# Sorting nexin-2 (MGAL_10B019760), Mytilus galloprovincialis

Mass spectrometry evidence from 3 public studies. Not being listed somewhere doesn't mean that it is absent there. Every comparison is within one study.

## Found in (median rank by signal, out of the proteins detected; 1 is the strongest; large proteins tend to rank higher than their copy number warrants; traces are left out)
* gill	no. 630 of 3600 (1 study)
* hemocytes	no. 490 of 1100 (1 study)
* oocytes	no. 1800 of 2700 (1 study)